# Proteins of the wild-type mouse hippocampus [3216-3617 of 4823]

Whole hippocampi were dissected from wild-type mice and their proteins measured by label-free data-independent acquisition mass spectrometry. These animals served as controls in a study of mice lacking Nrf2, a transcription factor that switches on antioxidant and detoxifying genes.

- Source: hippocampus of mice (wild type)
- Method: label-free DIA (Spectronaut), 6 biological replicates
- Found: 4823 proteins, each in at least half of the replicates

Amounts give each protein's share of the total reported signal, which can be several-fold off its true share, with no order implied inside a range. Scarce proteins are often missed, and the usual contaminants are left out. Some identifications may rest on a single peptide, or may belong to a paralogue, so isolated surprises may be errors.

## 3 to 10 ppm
Aass; Abcb1b/Abcb1a; Ablim2; Acin1; Acot1; Acp2; Actg1; Adgra1; Adgrl2; Adgrl3; Ago1; Agpat4; Ajm1; Akap10; Akap8l; Akr1b7; Aktip; Amfr; Anapc1; Anp32e; Arc; Arfgap3.
Armt1; Arpp19; Aspscr1; Atad3a; Atat1; Atg16l1; Atg2b; Atg5; Atp12a; Atrn; B2m; B3gat3; Bcas2; Bcl11a; Bcl11b; Becn1; Bloc1s2; Bnip1; Braf; Bzw2; C9orf72; Ca1.
Ca14; Cacnb2; Camk2n1; Carmil2; Cbl; Cbr2; Ccdc85c; Cd38; Cd9; Cdk16; Cdk18; Celf4; Cept1; Chat; Chek1; Chga; Chrm1; Ciao1; Ciao2b; Cisd3; Clec16a; Clip2.
Cmtm5; Cnnm1; Cnot11; Cnot2; Cnot3; Cntn4; Commd7; Commd8; Cpm; Cpne5; Crk; Cryzl1; Cryzl2; Cstf3; Ctnnbl1; Ctsa; Cyfip1; Cyth1; Dcxr; Ddx25; Ddx42; Ddx49.
Dennd10; Dennd11; Des; Dgkd; Dhx30; Diaph2; Dlg4; Dnai1; Dnajb5; Dnajc6; Dnal4; Dpp7; Dpp8; Dusp23; Ebp; Edf1; Eef1akmt1; Eefsec; Eif1/Eif1b; Eif2b1; Eif2b2; Eif4g1.
Eif4h; Emc4; Enpp5; Epb41; Eps15; Eri3; Erlec1; Esyt2; Eva1a; Exo1; Exoc6b; Exosc6; F3; Fam107a; Fam131b; Fam168a; Fam171a2; Fbxo6; Fcsk; Fhip2a; Fkbp8; Fnbp1.
Fnbp1l; Foxk1; Fsip2; Fyn; Galk2; Garem1; Gatb; Gatc; Gatm; Gfm2; Gid8; Glb1; Glrx2; Golga2; Golph3; Gps1; Gpsm1; Grk6; Grm8; Gskip; Gspt2; Gsta3.
H1-2; H2bc26/H2bu2; Hars2; Hdac1; Hdac5; Hdhd5; Hmga1; Hmgb3; Hopx; Hspa12b; Hspa1b; Htra1; Ids; Ighm; Iglon5; Igsf11; Ik; Ildr2; Inpp5f; Irf2bpl; Islr2; Itga6.
Itih3; Itm2b; Itpk1; Jph1; Kcnc3; Kcnj4; Kctd8; Kifc2; Lamtor3; Lgmn; Lims1; Lmtk2; Lpcat4; Lrfn2; Lrrc4c; Lrrc8c; Lrrtm2; Lsm2; Luc7l; Lypd1; Lyrm9; Magi2.
Magi3; Mast1; Matn4; Mdga1; Mea1; Memo1; Mettl26; Mib1; Micos13; Miga2; Mindy1; Mindy2; Mmab; Moxd1; Mrpl1; Mrpl13; Mrpl3; Mrpl37; Mrpl4; Mrpl47; Mrpl49; Mrpl53.
Mrpl58; Mrps15; Mrps5; Msi2; Mtmr12; Mtrex; Myo1c; Naa10; Naa16; Naa25; Nap1l5; Nat14; Ncoa1; Ncoa7; Neto1; Nkiras1; Nlrx1; Npepl1; Nras; Nrxn3; Nsdhl; Nsg2.
Nt5c3a; Ntmt1; Ntng2; Nudt4; Nyap2; Odad2; Ogt; Osbp2; P33monox; Pals1; Pals2; Pcbp4; Pcdh15; Pcdh19; Pdcd4; Pdcl; Pde1a; Pdyn; Pdzd8; Pelo; Pelp1; Penk.
Pfkfb2; Phkb; Phkg1; Pi4k2a; Pik3r2; Pip4p2; Pip5k1a; Pithd1; Pitpnm3; Pla2g6; Pla2g7; Plcb3; Plch2; Plekha1; Plppr3; Polr2i; Ppp1r14a; Ppp2r5c; Prrc2a; Prrc2c; Psen1/Psen2; Psme3.
Ptgds; Ptp4a2; Ptpn5; Purg; Pym1; R3hdm2; Rab13; Rab22a; Rab2b; Rabgap1l; Rad23a; Ralgapb; Rapgefl1; Rcn1; Reep1; Retreg2; Rhof; Rit2; Rmc1; Rmnd5a; Rnf11; Rogdi.
Rptor; Rras; Rtf1; Rufy2; Rufy3; Rusf1; S100a6; S1pr1; Sae1; Samhd1; Sardh; Sart1; Sdf2l1; Sec61g; Sec62; Seh1l; Sel1l; Senp8; Sephs1; Serpina1a/Serpina1c; Sez6; Sf3a2.
Sf3b3; Sh3glb1; Sipa1l2; Skic3; Slc24a2; Slc25a42; Slc30a9; Smad2; Smim20; Sntb1; Snx7; Spast; Spata2l; Spcs2; Spg7; Sphk2; Spin1; Srsf10; Stau1; Stk25; Stk38l; Stmn3.
Stn1; Stx4; Stx8; Supt4h1a/Supt4h1b; Sv2c; Syn1; Sypl1; Syt11; Tango2; Tbck; Tbl2; Tcerg1; Tenm1; Thnsl2; Thoc3; Tkfc; Tm9sf3; Tmeff2; Tmem9; Tnfaip8l3; Tomm5; Tpm1.
Trhde; Trpv2; Tspyl4; Ube2g2; Ublcp1; Ubxn4; Ubxn7; Uprt; Uqcc1; Usp19; Uvrag; Vps37b; Vps37c; Vps50; Vps53; Washc2; Washc4; Washc5; Wdr20; Wdr7; Xpnpep3; Ybx1.
Yif1b; Zc2hc1a; Zmpste24; Znf428; Znf706; Zranb2.